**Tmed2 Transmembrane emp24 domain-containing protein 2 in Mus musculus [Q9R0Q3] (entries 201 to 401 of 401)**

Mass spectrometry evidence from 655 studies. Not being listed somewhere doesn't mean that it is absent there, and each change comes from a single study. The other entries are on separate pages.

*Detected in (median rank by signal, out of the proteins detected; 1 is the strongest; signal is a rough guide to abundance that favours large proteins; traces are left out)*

- colon epithelium (Mus musculus with Citrobacter rodentium) | rank 1900 of 6300 (1 study)
- naive CD8+ T cells | rank 1700 of 4700 (2 studies, 1400 to 2000)
- AML cells | rank 1800 of 5600 (1 study)
- blood myeloid cells | rank 1900 of 6000 (1 study)
- EpH4 cells | rank 1000 of 1800 (1 study)
- reprogrammed hepatocytes | rank 1500 of 3800 (1 study)
- cytotoxic T cells | rank 2000 of 6600 (5 studies, 1700 to 2200)
- bone marrow neutrophils | rank 1600 of 4000 (3 studies, 1500 to 1800)
- mIMCD3 cells | rank 1800 of 5400 (1 study)
- subcutaneous white adipose tissue | rank 2000 of 6100 (3 studies, 860 to 3300)
- cardiac outflow tract | rank 2000 of 6200 (1 study)
- osteoclasts | rank 1500 of 3400 (1 study)
- suprachiasmatic nucleus | rank 990 of 1500 (1 study)
- 1-cell embryo | rank 1300 of 2500 (1 study)
- gastrocnemius muscle | rank 1600 of 3800 (4 studies, 1300 to 2200)
- B16-F10 cells | rank 2200 of 7400 (1 study)
- naive CD4+ T cells | rank 1600 of 3800 (3 studies, 550 to 1900)
- Pfa1 embryonic fibroblasts | rank 1400 of 2800 (1 study)
- B cells | rank 2100 of 6000 (3 studies, 1400 to 2900)
- hematopoietic stem cells | rank 1900 of 5100 (2 studies, 850 to 2900)
- lymph node T cells | rank 2200 of 7000 (1 study)
- cardiac endothelial cells | rank 1200 of 2100 (1 study)
- immortalized macrophages | rank 1900 of 4900 (1 study)
- flexor digitorum brevis muscle | rank 1100 of 1700 (1 study)
- circle of Willis | rank 1700 of 4000 (1 study)
- lung neutrophils | rank 1700 of 4000 (2 studies, 1600 to 1800)
- activated splenocytes | rank 1900 of 5000 (1 study)
- lens | rank 1500 of 3000 (2 studies, 1000 to 2000)
- cerebellum | rank 2100 of 6000 (7 studies, 1400 to 4000)
- synovial fluid | rank 1200 of 2000 (1 study)
- reticulocytes | rank 1200 of 2000 (1 study)
- skeletal muscle | rank 1700 of 3700 (10 studies, middle half 1100 to 2100)
- cerebral cortex | rank 2000 of 5000 (11 studies, middle half 1600 to 2600)
- Hoxb8-derived macrophages | rank 1900 of 4300 (1 study)
- LM3 cells | rank 2200 of 5800 (1 study)
- left ventricle | rank 2000 of 4700 (4 studies, 1400 to 2900)
- monocytic MDSCs | rank 1200 of 1900 (1 study)
- astrocytes | rank 2400 of 6800 (2 studies, 1100 to 3700)
- alveolar type 2 cells | rank 1800 of 3700 (1 study)
- tail tendon | rank 1400 of 2300 (1 study)
- cortical neurons | rank 2200 of 5500 (7 studies, 550 to 3500)
- brainstem | rank 2100 of 5000 (2 studies, 1900 to 2300)
- embryonic stem cells | rank 2100 of 5000 (19 studies, middle half 1700 to 3000)
- neuroblastoma tumor | rank 2700 of 8200 (2 studies, 2000 to 3400)
- brain | rank 2300 of 6000 (26 studies, middle half 1700 to 2800)
- spleen B cells | rank 2300 of 5900 (2 studies, 2100 to 2600)
- peritoneal mast cells | rank 2100 of 4700 (1 study)
- retinal progenitor cells | rank 2100 of 4700 (1 study)
- primary hepatocytes | rank 2200 of 4900 (2 studies, 1400 to 2900)
- neural retina | rank 2400 of 6200 (2 studies, 1900 to 2900)
- hypothalamus | rank 2500 of 6700 (4 studies, 1200 to 4300)
- midbrain | rank 2200 of 5100 (1 study)
- right ventricle | rank 2200 of 4800 (4 studies, 1300 to 3200)
- tendon | rank 1900 of 3600 (1 study)
- embryo | rank 2300 of 5400 (2 studies, 1900 to 2800)
- adipose tissue | rank 2600 of 6500 (1 study)
- striatum | rank 2500 of 6100 (6 studies, 2200 to 3500)
- heart infarct border zone | rank 1800 of 2900 (1 study)
- ML-1 cells | rank 2800 of 7000 (1 study)
- activated B cells | rank 3000 of 7800 (2 studies, 2600 to 3400)
- hippocampus | rank 2200 of 4400 (29 studies, middle half 1800 to 2700)
- left atrium | rank 2500 of 5300 (2 studies, 2200 to 2800)
- neural stem cells | rank 2200 of 4000 (3 studies, 2000 to 2200)
- hepatoma cells | rank 3200 of 8600 (1 study)
- cortex | rank 2200 of 4200 (3 studies, 980 to 4600)
- MH22a cells | rank 2800 of 6300 (1 study)
- forebrain | rank 3100 of 7600 (1 study)
- right atrium | rank 2600 of 5500 (2 studies, 2300 to 2900)
- kidney tubules | rank 2800 of 6100 (2 studies, 2300 to 3300)
- spermatogonia | rank 3100 of 7300 (1 study)
- corpus callosum | rank 2600 of 5100 (2 studies, 1200 to 4000)
- MII oocytes | rank 2600 of 5200 (3 studies, 1200 to 3200)
- blastocyst | rank 2400 of 4200 (1 study)
- immortalized bone marrow-derived macrophages | rank 2600 of 5100 (1 study)
- embryonic cerebral cortex | rank 3000 of 6200 (2 studies, 2800 to 3200)
- calvaria | rank 2700 of 4600 (1 study)
- prefrontal cortex | rank 3200 of 6200 (3 studies, 1800 to 3200)
- cortical neurons (Mus musculus with West Nile virus) | rank 2900 of 4800 (1 study)
- liver endothelial cells | rank 2800 of 4100 (1 study)
- E0771 cells | rank 3500 of 6000 (1 study)
- forearm bone | rank 3700 of 6400 (1 study)
- pluripotent stem cells | rank 3900 of 7000 (1 study)
- marginal zone B cells | rank 3300 of 4900 (1 study)
- splenic marginal zone B cells | rank 3300 of 4900 (1 study)
- CGR8 cells | rank 3800 of 6000 (1 study)
- neocortex | rank 3500 of 5100 (1 study)
- femur | rank 4000 of 6200 (1 study)
- pelvis | rank 4100 of 6100 (1 study)
- kidney glomerulus | rank 5200 of 8800 (1 study)

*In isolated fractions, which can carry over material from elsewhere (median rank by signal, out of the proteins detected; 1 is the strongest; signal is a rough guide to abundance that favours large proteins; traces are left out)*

- adipocytes, extracellular vesicles | rank 94 of 1800 (1 study)
- lung, extracellular vesicles | rank 140 of 2600 (1 study)
- brain, extracellular vesicles | rank 280 of 2500 (2 studies, 270 to 280)
- COPI vesicles | rank 140 of 560 (1 study)
- C2C12 cells, nucleus | rank 510 of 5800 (1 study)
- bone marrow, membranes | rank 680 of 8500 (1 study)
- tail tendon, soluble fraction | rank 410 of 2600 (1 study)
- hepatic stellate cells, membranes | rank 550 of 3900 (1 study)
- brain microvessels, microvascular fragments | rank 870 of 9100 (1 study)
- brown adipose tissue, mitochondria | rank 520 of 2700 (2 studies, 290 to 750)
- small intestinal epithelial cells, membranes | rank 820 of 6400 (1 study)
- spleen, integral membranes | rank 500 of 2200 (1 study)
- cortical neuron soma, soma | rank 800 of 5800 (1 study)
- brown adipocytes, mitochondria | rank 600 of 3200 (1 study)
- retina outer nuclear layer, outer nuclear layer | rank 630 of 3200 (1 study)
- embryonic fibroblasts, membranes | rank 690 of 3700 (1 study)
- dental epithelium, nucleus | rank 500 of 2000 (1 study)
- intestine, integral membranes | rank 500 of 1900 (1 study)
- pancreas, soluble fraction | rank 730 of 4000 (1 study)
- E0771 LM2 cells, plasma membrane | rank 670 of 3300 (1 study)
- gonadal white adipocytes, culture medium | rank 1000 of 6900 (1 study)
- C2C12 cells, cytoplasm | rank 1000 of 6900 (1 study)
- retina photoreceptor segments, photoreceptor segments | rank 680 of 3000 (1 study)
- kidney, integral membranes | rank 520 of 1700 (1 study)
- kidney, nuclear extract | rank 1100 of 7200 (1 study)
- liver, cytoplasm | rank 1100 of 6600 (1 study)
- J774 macrophages, light membranes | rank 780 of 3100 (1 study)
- liver, mitochondria | rank 750 of 2700 (1 study)
- cerebral cortex, synaptosomes | rank 1200 of 6400 (2 studies, 1000 to 1400)
- hippocampus, synaptosomes | rank 1300 of 6400 (2 studies, 1100 to 1500)
- embryonic stem cells, nucleus | rank 1400 of 6700 (1 study)
- spinal cord, insoluble fraction | rank 1100 of 3800 (1 study)
- liver, membranes | rank 1000 of 3400 (1 study)
- mesothelial cells, membranes | rank 1400 of 6000 (1 study)
- heart left ventricle, soluble fraction | rank 1400 of 5500 (1 study)
- cerebral cortex, cytosol | rank 1800 of 8200 (1 study)
- lung, nuclear extract | rank 1700 of 7400 (1 study)
- striatum, synaptosomes | rank 2000 of 7800 (1 study)
- bone marrow, cytoplasm | rank 2100 of 8000 (1 study)

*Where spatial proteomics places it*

- endoplasmic reticulum-golgi intermediate compartment and cis-golgi | cortical neurons

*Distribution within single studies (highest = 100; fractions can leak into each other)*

- liver 100, kidney 94, brain 57
- intestinal crypt (Paneth cell-enriched) 100, intestinal smooth muscle 30, intestinal villus 12
- lung 100, kidney 88, spleen 53, thymus 40
- liver 100, kidney 84, brain 43
- stomach 100, subcutaneous white adipose tissue 98, gonadal adipose tissue 88, large intestine 67, down to skeletal muscle 24
- dorsal root ganglion 100, paw skin 83, dorsal spinal cord 44, sciatic nerve 32
- fractions of neural stem cells: whole 100, nucleus 97, cytosol 29
- fractions of 4T1 cells: 2800 g pellet 100, motile vesicles 99, blebbisomes 34, large extracellular vesicles 23, down to small extracellular vesicles 8

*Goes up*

- high-fat diet vs normal chow diet [aorta arch of adult male Ldlr-/- mice]: 1.6-fold (n=5)
- smooth muscle Srf knockout vs Cre-negative control [whole aorta of Srf-floxed mice treated with tamoxifen]: 1.9-fold (n=6)
- anti-CD40 + IL-4 (40 h) vs naive [B cells purified from lymph nodes of adult C57BL/6 mice]: 1.5-fold (n=3)
- Compound 27 Elovl1 inhibitor (5 days) vs vehicle [cytoplasmic fraction of bone marrow cells from INR leukemic mice co-cultured with bone marrow endothelial cells]: 1.6-fold (n=3)
- CD3/CD28 activation for 24 h vs non-stimulated, empty vector [primary CD4+ T cells from mice transduced with an empty vector]: 1.6-fold (n=4)
- CD3/CD28 activation for 48 h vs non-stimulated, empty vector [primary CD4+ T cells from mice transduced with an empty vector]: 1.7-fold (n=4)
- CYLD-deficient vs wild-type, day 3 of reprogramming [mouse embryonic fibroblasts and early iPSC colonies during reprogramming with Yamanaka factors]: 2.2-fold (n=3)
- CYLD-deficient vs wild-type, day 4 of reprogramming [mouse embryonic fibroblasts and early iPSC colonies during reprogramming with Yamanaka factors]: 1.7-fold (n=3)
- 96 h vs 0 h [mouse embryonic stem cell-derived gastruloids]: 1.9-fold (n=3)
- 120 h vs 0 h [mouse embryonic stem cell-derived gastruloids]: 1.6-fold (n=3)
- heterozygous Chchd10 mutant knock-in vs wild type [heart tissue of mice]: 1.8-fold (n=4)
- day 4 neutrophils vs day 0 progenitors, control cells [neutrophils differentiated from mouse Hoxb8 cells for 4 days vs mouse Hoxb8 cell-derived progenitors, before differentiation]: 2.8-fold (n=3)
- hepatocyte Tsc1 knockout with RagA GTP vs wild type [livers of adult female mice after 24 h fasting]: 1.4-fold (n=4)
- high-fat diet with ethanol in drinking water vs untreated [peptidisc membrane protein library from liver of mice]: 2.1-fold (n=3)
- hepatocyte-specific Atg7 knockout vs control [cytoplasmic fraction of livers from 3-month-old C57BL/6 mice]: 1.9-fold
- bleomycin vs saline, in Vcan heterozygous mice [lung tissue of mice]: 1.7-fold (n=3)
- LPS (100 ng/ml, 24 h) vs untrained [macrophages differentiated in culture from mouse Hoxb8 progenitors with M-CSF]: 1.7-fold (n=4)
- day 21 vs day 7 of osteogenic differentiation [matrix vesicles isolated from extracellular matrix of MC3T3-E1 mouse osteoblast cultures]: 2.3-fold (n=3)
- APP NL-G-F knock-in vs wild type, 12 months old [CD11b-positive microglia isolated from cerebrum of mice]: 1.6-fold (n=3)
- cycloheximide vs control [mouse NIH/3T3 fibroblasts]: 1.7-fold (n=4)
- postnatal day 15 vs day 10 [oocytes isolated from mouse ovaries]: 1.6-fold (n=6)
- beta-cell Atg7 knockout vs littermate control [islets of Langerhans from young adult mice]: 1.4-fold (n=3)
- 24 h 2D culture of primary hepatocytes vs whole liver [primary hepatocytes isolated from liver of adult male C57BL/6NTac mice and 2D-cultured vs liver of adult male C57BL/6NTac mice]: 2.2-fold (n=8)
- Maea conditional knockout (Vav1-Cre) vs wild type [sorted blood reticulocytes of mice]: 1.4-fold (n=2)
- Pkp2 conditional knockout vs control [right ventricle of mice]: 1.4-fold (n=5)
- early pachytene vs zygotene spermatocytes [sorted male germ cells from mouse testis]: 1.6-fold (n=3)

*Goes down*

- MYCi361 vs untreated, both activated [primary B cells from mouse lymph nodes]: 1.8-fold (n=3)
- activated vs naive [primary B cells from mouse lymph nodes]: 1.6-fold (n=3)
- blastocyst vs full-grown oocyte [blastocysts from C57BL/6J female x PWK/PhJ male mice, cultured in vitro from 8-cell embryos vs full-grown oocytes of C57BL/6J female mice]: 2.6-fold (n=2)
- Lonp1 siRNA knockdown (48 h) vs non-targeting siRNA [immortalized mouse embryonic fibroblasts]: quantified only in control (n=3)
- postnatal day 30 vs postnatal day 1, wild type [whole lenses of postnatal day 30 C57BL/6J mice vs whole lenses of postnatal day 1 C57BL/6J mice]: 1.5-fold (n=3)
- Ndufs4 knockout vs non-targeting control [allograft tumors of mouse melanoma cells grown in C57BL/6 mice]: 1.4-fold (n=4)
- 14-week-old vs 4-week-old females [sciatic nerve of C57BL/6J mice]: 1.6-fold (n=3)
- zygotene vs leptotene spermatocytes [sorted male germ cells from mouse testis]: 2.3-fold (n=3)

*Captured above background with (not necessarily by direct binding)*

- FZD4-BioID pull-down vs GFP-BioID pull-down [streptavidin pull-downs of V5-FZD4-BioID from mouse bEnd.3 brain endothelial cells vs streptavidin pull-downs of GFP-BioID from mouse bEnd.3 brain endothelial cells]: 2.5-fold (n=2)
- Twinkle-K320E-APEX2 vs empty vector [APEX2 proximity-labelling streptavidin pull-downs from mouse C2C12 myoblasts]: 2.6-fold (n=3)
- CD5-OST pull-down vs wild-type control pull-down, not stimulated [Strep-Tactin pull-downs from short-term expanded primary CD4+ T cells of mice]: 2.8-fold (n=3)
- CD5-OST pull-down vs wild-type control pull-down, anti-CD3 and anti-CD4 stimulation for 300 s [Strep-Tactin pull-downs from short-term expanded primary CD4+ T cells of mice]: 4.4-fold (n=3)
- CD2-OST pull-down vs untagged wild-type control, non-stimulated [Strep-Tactin pull-downs from primary CD4+ T cells of mice]: 2.5-fold (n=3)
- Nb381-DBF (GRID2-targeted) vs MBF-COOH photosensitizer [biotin-labeled proteins enriched from mouse cerebellum after in vivo photo-proximity labeling with labeling reagent 2]: 2.1-fold (n=2)
- LysoTag (L+) lysosome IP vs control (L-) IP [lysosome immunoprecipitates from liver of adult mice]: 34-fold (n=3)

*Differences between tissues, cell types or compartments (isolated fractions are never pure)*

- MoVes vs small EVs [extracellular vesicles from mouse 4T1 breast cancer cells]: 13-fold higher (n=3)
- MoVes vs large EVs [extracellular vesicles from mouse 4T1 breast cancer cells]: 3.8-fold higher (n=3)
- brain capillary fraction vs whole brain lysate [Mus musculus]: 3.7-fold higher (n=4)
- isolated brain endothelial cells vs full brain tissue [Mus musculus]: 2.2-fold higher (n=4)
- GFP-positive interneurons vs GFP-negative cells, both from sham mice [Mus musculus]: 1.8-fold lower (n=6)
- GFP-positive interneurons vs GFP-negative cells, both sham [Mus musculus]: 2-fold lower (n=6)
- dorsal spinal cord vs dorsal root ganglia [Mus musculus]: 2.1-fold lower (n=6)
- RFP-positive vs reporter-negative cells [FACS-sorted cells from mouse embryonic stem cell-derived gastruloids]: 1.5-fold higher (n=3)
- crypt region (Paneth cell-enriched) vs villi [laser-capture microdissected regions of mouse small intestine]: 5.4-fold higher (n=3)
- crypt region (Paneth cell-enriched) vs smooth muscle [laser-capture microdissected regions of mouse small intestine]: 3.2-fold higher (n=3)
- kidney vs brain [Mus musculus]: 1.6-fold higher (n=2)
- kidney vs brain [Mus musculus]: 1.9-fold higher (n=2)
- kidney vs liver, ZT4 [Mus musculus nuclear extract]: 3.1-fold higher (n=3)
- liver vs brain [Mus musculus]: 1.8-fold higher (n=2)
- liver vs brain [Mus musculus]: 2.3-fold higher (n=2)
- lung vs liver, ZT7 [Mus musculus nuclear extract]: 1.7-fold higher (n=3)
- nucleus vs cytosol [mouse neural stem cells]: 2.8-fold higher (n=4)
- pDC vs cDC1 [Mus musculus]: 1.5-fold higher (n=4)
- pDC vs cDC2 [Mus musculus]: 2.3-fold higher (n=4)
- TIS vs parental cell lysate [Mus musculus T-cell blasts]: 34-fold lower (n=3)
- tendon vs central muscle [soleus muscle of mice, dissected into parts]: quantified only in tendon (n=4)
- tendon vs muscle-tendon junction [soleus muscle of mice, dissected into parts]: 5.3-fold higher (n=4)
- thymus vs spleen [Mus musculus]: 1.5-fold lower (n=3)